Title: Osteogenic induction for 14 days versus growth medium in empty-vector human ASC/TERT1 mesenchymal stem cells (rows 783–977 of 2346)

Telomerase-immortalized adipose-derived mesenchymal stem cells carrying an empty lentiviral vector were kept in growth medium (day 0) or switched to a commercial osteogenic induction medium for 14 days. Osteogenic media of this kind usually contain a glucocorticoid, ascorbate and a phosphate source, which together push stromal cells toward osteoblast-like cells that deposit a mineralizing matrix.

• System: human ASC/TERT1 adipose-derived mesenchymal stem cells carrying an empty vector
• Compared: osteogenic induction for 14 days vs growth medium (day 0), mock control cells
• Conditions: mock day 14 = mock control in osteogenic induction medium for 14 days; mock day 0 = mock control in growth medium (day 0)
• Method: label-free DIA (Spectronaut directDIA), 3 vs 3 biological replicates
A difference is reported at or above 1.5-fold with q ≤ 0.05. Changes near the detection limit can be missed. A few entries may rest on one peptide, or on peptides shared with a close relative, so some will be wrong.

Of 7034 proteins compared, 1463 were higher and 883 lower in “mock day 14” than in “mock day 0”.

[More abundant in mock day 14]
UDP-GlcNAc:betaGal beta-1,3-N-acetylglucosaminyltransferase 9 (B3GNT9) [Q6UX72]: 3.2x; Probable E3 ubiquitin-protein ligase DTX2 (DTX2) [Q86UW9]: 3.2x; Palladin (PALLD) [Q8WX93]: 3.2x; Sterol O-acyltransferase 1 (SOAT1) [P35610]: 3.2x; Collagen alpha-6(IV) chain (COL4A6) [Q14031]: 3.2x; Prostaglandin F2 receptor negative regulator (PTGFRN) [Q9P2B2]: 3.1x; Thy-1 membrane glycoprotein (THY1) [P04216]: 3.1x; Lysyl oxidase homolog 1 (LOXL1) [Q08397]: 3.1x; Sarcoplasmic/endoplasmic reticulum calcium ATPase 2 (ATP2A2) [P16615]: 3.1x; NADPH--cytochrome P450 reductase (POR) [P16435]: 3.1x; Sorting nexin-21 (SNX21) [Q969T3]: 3.1x; Glutathione S-transferase A4 (GSTA4) [O15217]: 3.1x; ATP synthase F(0) complex subunit f, mitochondrial (ATP5MF) [P56134]: 3.1x; Collagen alpha-1(VII) chain (COL7A1) [Q02388]: 3.1x; NADH dehydrogenase [ubiquinone] 1 alpha subcomplex subunit 9, mitochondrial (NDUFA9) [Q16795]: 3.1x; Serine/threonine-protein kinase D1 (PRKD1) [Q15139]: 3.1x; G1/S-specific cyclin-D1 (CCND1) [P24385]: 3.1x; Protein wntless homolog (WLS) [Q5T9L3]: 3.1x; Lysyl oxidase homolog 2 (LOXL2) [Q9Y4K0]: 3.1x; NADH-ubiquinone oxidoreductase chain 5 (MT-ND5) [P03915]: 3.1x; Fibulin-5 (FBLN5) [Q9UBX5]: 3.1x; EH domain-containing protein 2 (EHD2) [Q9NZN4]: 3.1x; Coronin-2B (CORO2B) [Q9UQ03]: 3.1x; Immediate early response 3-interacting protein 1 (IER3IP1) [Q9Y5U9]: 3.1x; Putative HLA class I histocompatibility antigen, alpha chain H (HLA-H) [P01893]: 3.1x.
Protein CREG1 (CREG1) [O75629]: 3.1x; Collagen alpha-1(V) chain (COL5A1) [P20908]: 3.1x; Guanine nucleotide-exchange factor SEC12 (PREB) [Q9HCU5]: 3.1x; Cadherin-2 (CDH2) [P19022]: 3x; Phospholipid-transporting ATPase ABCA1 (ABCA1) [O95477]: 3x; Short-chain specific acyl-CoA dehydrogenase, mitochondrial (ACADS) [P16219]: 3x; Very low-density lipoprotein receptor (VLDLR) [P98155]: 3x; Dolichyl-diphosphooligosaccharide--protein glycosyltransferase subunit STT3A (STT3A) [P46977]: 3x; Solute carrier family 38 member 10 (SLC38A10) [Q9HBR0]: 3x; Ankyrin repeat domain-containing protein SOWAHC (SOWAHC) [Q53LP3]: 3x; NADH dehydrogenase [ubiquinone] 1 alpha subcomplex subunit 12 (NDUFA12) [Q9UI09]: 3x; Plexin-D1 (PLXND1) [Q9Y4D7]: 3x; Arf-GAP with SH3 domain, ANK repeat and PH domain-containing protein 3 (ASAP3) [Q8TDY4]: 3x; Transmembrane protein 33 (TMEM33) [P57088]: 3x; Phosphatidylinositol-3-phosphatase SAC1 (SACM1L) [Q9NTJ5]: 3x; Receptor expression-enhancing protein 3 (REEP3) [Q6NUK4]: 3x; Mitochondrial nicotinamide adenine dinucleotide transporter SLC25A52 (SLC25A52/SLC25A51) [Q3SY17]: 3x; Dihydropyrimidinase-related protein 2 (DPYSL2) [Q16555]: 3x; Methionine synthase reductase (MTRR) [Q9UBK8]: 3x; Polypeptide N-acetylgalactosaminyltransferase 5 (GALNT5) [Q7Z7M9]: 3x; Cytosolic iron-sulfur assembly component 3 (CIAO3) [Q9H6Q4]: 3x; Inositol 1,4,5-trisphosphate-gated calcium channel ITPR2 (ITPR2) [Q14571]: 3x; CDGSH iron-sulfur domain-containing protein 1 (CISD1) [Q9NZ45]: 3x; Solute carrier family 41 member 1 (SLC41A1/SLC41A3/SLC41A2) [Q8IVJ1]: 2.9x; Nucleoside diphosphate phosphatase ENTPD5 (ENTPD5) [O75356]: 2.9x.
Amyloid beta precursor like protein 2 (APLP2) [Q06481]: 2.9x; ATP synthase F(0) complex subunit k, mitochondrial (ATP5MK) [Q96IX5]: 2.9x; Nuclease EXOG, mitochondrial (EXOG) [Q9Y2C4]: 2.9x; P antigen family member 5 (PAGE5) [Q96GU1]: 2.9x; Retinaldehyde dehydrogenase 3 (ALDH1A3) [P47895]: 2.9x; Proline-rich protein 15 (PRR15) [Q8IV56]: 2.9x; Syntaxin-18 (STX18) [Q9P2W9]: 2.9x; Mechanosensitive cation channel TMEM63A (TMEM63A) [O94886]: 2.9x; Calcium uniporter protein, mitochondrial (MCU) [Q8NE86]: 2.9x; GDP-Man:Man(3)GlcNAc(2)-PP-Dol alpha-1,2-mannosyltransferase (ALG11) [Q2TAA5]: 2.9x; Thioredoxin-related transmembrane protein 4 (TMX4) [Q9H1E5]: 2.9x; Calcium homeostasis modulator protein 5 (CALHM5) [Q8N5C1]: 2.9x; Transmembrane protein 230 (TMEM230) [Q96A57]: 2.9x; Pleckstrin homology domain-containing family O member 2 (PLEKHO2) [Q8TD55]: 2.9x; Choline transporter-like protein 2 (SLC44A2) [Q8IWA5]: 2.9x; CDGSH iron-sulfur domain-containing protein 2 (CISD2) [Q8N5K1]: 2.9x; Zinc finger HIT domain-containing protein 3 (ZNHIT3) [Q15649]: 2.9x; Growth arrest-specific protein 1 (GAS1) [P54826]: 2.9x; 2-5A-dependent ribonuclease (RNASEL) [Q05823]: 2.9x; Microtubule-associated protein 1A (MAP1A) [P78559]: 2.9x; Phosphoglucomutase-like protein 5 (PGM5) [Q15124]: 2.9x; Chitobiosyldiphosphodolichol beta-mannosyltransferase (ALG1) [Q9BT22]: 2.9x; Molybdenum cofactor sulfurase (MOCOS) [Q96EN8]: 2.8x; Tropomyosin beta chain (TPM2) [P07951]: 2.8x; Calcium-binding and coiled-coil domain-containing protein 1 (CALCOCO1) [Q9P1Z2]: 2.8x.
Raftlin (RFTN1) [Q14699]: 2.8x; Reticulophagy regulator 3 (RETREG3) [Q86VR2]: 2.8x; WW domain binding protein 1-like (WBP1L) [Q9NX94]: 2.8x; CKLF-like MARVEL transmembrane domain-containing protein 6 (CMTM6) [Q9NX76]: 2.8x; Lysophosphatidylcholine acyltransferase 1 (LPCAT1) [Q8NF37]: 2.8x; Dehydrogenase/reductase SDR family member 7 (DHRS7) [Q9Y394]: 2.8x; Protein O-mannosyl-transferase TMTC3 (TMTC3) [Q6ZXV5]: 2.8x; Protein sprouty homolog 4 (SPRY4) [Q9C004]: 2.8x; Solute carrier family 66 member 2 (SLC66A2) [Q8N2U9]: 2.8x; Unconventional myosin-Id (MYO1D) [O94832]: 2.8x; Cdc42 effector protein 2 (CDC42EP2) [O14613]: 2.8x; Nuclear factor 1 B-type (NFIB) [O00712]: 2.8x; Dolichyl-diphosphooligosaccharide--protein glycosyltransferase subunit TMEM258 (TMEM258) [P61165]: 2.8x; Guanine nucleotide-binding protein G(I)/G(S)/G(O) subunit gamma-12 (GNG12) [Q9UBI6]: 2.8x; Chromodomain Y-like protein (CDYL) [Q9Y232]: 2.8x; NADH dehydrogenase [ubiquinone] 1 beta subcomplex subunit 8, mitochondrial (NDUFB8) [O95169]: 2.8x; Malectin (MLEC) [Q14165]: 2.8x; Nucleoside diphosphate kinase 3 (NME3) [Q13232]: 2.8x; Protein FAM8A1 (FAM8A1) [Q9UBU6]: 2.8x; Dolichol-phosphate mannosyltransferase subunit 3 (DPM3) [Q9P2X0]: 2.8x; Integrin alpha-5 (ITGA5) [P08648]: 2.8x; Dolichyl-phosphate beta-glucosyltransferase (ALG5) [Q9Y673]: 2.8x.

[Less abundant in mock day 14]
Neuroguidin (NGDN) [Q8NEJ9]: 2x; Frizzled-6 (FZD6) [O60353]: 2x; Small ribosomal subunit protein mS25 (MRPS25) [P82663]: 2x; m7GpppX diphosphatase (DCPS) [Q96C86]: 2x; Pre-mRNA-splicing regulator WTAP (WTAP) [Q15007]: 2x; Zinc finger protein 687 (ZNF687) [Q8N1G0]: 2x; Deoxynucleotidyltransferase terminal-interacting protein 2 (DNTTIP2) [Q5QJE6]: 2x; Protein HEXIM1 (HEXIM1) [O94992]: 2x; Diphosphoinositol polyphosphate phosphohydrolase 1 (NUDT3) [O95989]: 2x; Small ribosomal subunit protein bS21m (MRPS21) [P82921]: 2x; Condensin complex subunit 3 (NCAPG) [Q9BPX3]: 2x; Zinc finger homeobox protein 4 (ZFHX4) [Q86UP3]: 2x; KH homology domain-containing protein 4 (KHDC4) [Q7Z7F0]: 1.9x; DNA polymerase beta (POLB) [P06746]: 1.9x; Microtubule-associated serine/threonine-protein kinase 4 (MAST4) [O15021]: 1.9x; RNA-binding protein NOB1 (NOB1) [Q9ULX3]: 1.9x; Periodic tryptophan protein 2 homolog (PWP2) [Q15269]: 1.9x; MYG1 exonuclease (MYG1) [Q9HB07]: 1.9x; Roundabout homolog 1 (ROBO1) [Q9Y6N7]: 1.9x; N-alpha-acetyltransferase 10 (NAA10) [P41227]: 1.9x; Kinetochore-associated protein 1 (KNTC1) [P50748]: 1.9x; DNA replication licensing factor MCM6 (MCM6) [Q14566]: 1.9x; Fructose-bisphosphate aldolase A (ALDOA) [P04075]: 1.9x.
RNA-binding protein Musashi homolog 2 (MSI2) [Q96DH6]: 1.9x; Ataxin-10 (ATXN10) [Q9UBB4]: 1.9x; Structural maintenance of chromosomes protein 4 (SMC4) [Q9NTJ3]: 1.9x; DENN domain-containing protein 1A (DENND1A) [Q8TEH3]: 1.9x; Large ribosomal subunit protein mL45 (MRPL45) [Q9BRJ2]: 1.9x; Telomerase reverse transcriptase (TERT) [O14746]: 1.9x; A-kinase anchor protein 8-like (AKAP8L) [Q9ULX6]: 1.9x; BPTF-associated chromatin complex component 1 (BACC1) [Q8IXM2]: 1.9x; TRPM8 channel-associated factor 2 (TCAF2) [A6NFQ2]: 1.9x; Regulator of chromosome condensation (RCC1) [P18754]: 1.9x; C-type mannose receptor 2 (MRC2) [Q9UBG0]: 1.9x; Probable RNA-binding protein 19 (RBM19) [Q9Y4C8]: 1.9x; Oxysterol-binding protein-related protein 1 (OSBPL1A) [Q9BXW6]: 1.9x; Small ribosomal subunit protein uS17m (MRPS17) [Q9Y2R5]: 1.9x; Enhancer of mRNA-decapping protein 3 (EDC3) [Q96F86]: 1.9x; DNA topoisomerase 1 (TOP1) [P11387]: 1.9x; E3 ubiquitin-protein ligase CBL-B (CBLB) [Q13191]: 1.9x; Serine/threonine-protein kinase Chk2 (CHEK2) [O96017]: 1.9x; Nuclear receptor coactivator 2 (NCOA2) [Q15596]: 1.9x; Protein FAM91A1 (FAM91A1) [Q658Y4]: 1.9x; E3 ubiquitin-protein ligase PPP1R11 (PPP1R11) [O60927]: 1.9x; Zinc finger protein 106 (ZNF106) [Q9H2Y7]: 1.9x; Protein DEK (DEK) [P35659]: 1.9x.
Myomesin-1 (MYOM1) [P52179]: 1.9x; Kynurenine--oxoglutarate transaminase 1 (KYAT1) [Q16773]: 1.9x; Nucleophosmin (NPM1) [P06748]: 1.9x; Coiled-coil domain-containing protein 25 (CCDC25) [Q86WR0]: 1.9x; Sodium/calcium exchanger 1 (SLC8A1) [P32418]: 1.9x; Glutathione S-transferase Mu 4 (GSTM4) [Q03013]: 1.9x; RNA guanine-N7 methyltransferase activating subunit (RAMAC) [Q9BTL3]: 1.9x; 3-oxoacyl-[acyl-carrier-protein] reductase (CBR4) [Q8N4T8]: 1.9x; Corepressor interacting with RBPJ 1 (CIR1) [Q86X95]: 1.9x; Abl interactor 2 (ABI2) [Q9NYB9]: 1.9x; Ran-specific GTPase-activating protein (RANBP1) [P43487]: 1.9x; Syntaxin-6 (STX6) [O43752]: 1.9x; DNA dC->dU-editing enzyme APOBEC-3F (APOBEC3F) [Q8IUX4]: 1.9x; Lysyl oxidase homolog 4 (LOXL4) [Q96JB6]: 1.9x; N-alpha-acetyltransferase 25, NatB auxiliary subunit (NAA25) [Q14CX7]: 1.9x; Pleckstrin homology domain-containing family F member 2 (PLEKHF2) [Q9H8W4]: 1.9x; Serine/threonine-protein kinase VRK1 (VRK1) [Q99986]: 1.9x; Bystin (BYSL) [Q13895]: 1.9x; Zinc finger C3HC-type protein 1 (ZC3HC1) [Q86WB0]: 1.9x; 2'-5'-oligoadenylate synthase 2 (OAS2) [P29728]: 1.9x; Stathmin (STMN1) [P16949]: 1.9x; Transcription factor 12 (TCF12) [Q99081]: 1.9x; Cell growth-regulating nucleolar protein (LYAR) [Q9NX58]: 1.9x.
Transcription elongation factor A protein 3 (TCEA3) [O75764]: 1.9x; GTP-binding nuclear protein Ran (RAN) [P62826]: 1.9x; GTP-binding protein RAD (RRAD) [P55042]: 1.9x; Thioredoxin domain-containing protein 17 (TXNDC17) [Q9BRA2]: 1.9x; Glutamate--cysteine ligase regulatory subunit (GCLM) [P48507]: 1.9x; DNA-directed RNA polymerase I subunit RPA34 (POLR1G) [O15446]: 1.9x; Proliferation-associated protein 2G4 (PA2G4) [Q9UQ80]: 1.9x; Eukaryotic translation initiation factor 4E-binding protein 1 (EIF4EBP1) [Q13541]: 1.9x; Prostaglandin E synthase 3 (PTGES3) [Q15185]: 1.9x; LIM domain-binding protein 2 (LDB2/LDB1) [O43679]: 1.9x; Phenylalanine--tRNA ligase alpha subunit (FARSA) [Q9Y285]: 1.9x; Kelch-like protein 36 (KLHL36) [Q8N4N3]: 1.9x; Peroxiredoxin-2 (PRDX2) [P32119]: 1.9x; U4/U6 small nuclear ribonucleoprotein Prp3 (PRPF3) [O43395]: 1.9x; Ribonuclease P protein subunit p20 (POP7) [O75817]: 1.9x; Protein zyg-11 homolog B (ZYG11B) [Q9C0D3]: 1.9x; E3 ubiquitin-protein ligase ARIH2 (ARIH2) [O95376]: 1.9x; Programmed cell death 1 ligand 1 (CD274) [Q9NZQ7]: 1.9x; Active regulator of SIRT1 (RPS19BP1) [Q86WX3]: 1.9x; Thioredoxin (TXN) [P10599]: 1.9x; MAP kinase-activated protein kinase 3 (MAPKAPK3) [Q16644]: 1.9x; Spliceosome-associated protein CWC27 homolog (CWC27) [Q6UX04]: 1.9x; Prostaglandin reductase 2 (PTGR2) [Q8N8N7]: 1.9x.
Large ribosomal subunit protein uL30m (MRPL30) [Q8TCC3]: 1.8x; Deoxyhypusine hydroxylase (DOHH) [Q9BU89]: 1.8x; pre-rRNA 2'-O-ribose RNA methyltransferase FTSJ3 (FTSJ3) [Q8IY81]: 1.8x; Proto-oncogene c-Rel (REL) [Q04864]: 1.8x; ATP-dependent RNA helicase DDX18 (DDX18) [Q9NVP1]: 1.8x; Probable ATP-dependent RNA helicase DDX27 (DDX27) [Q96GQ7]: 1.8x.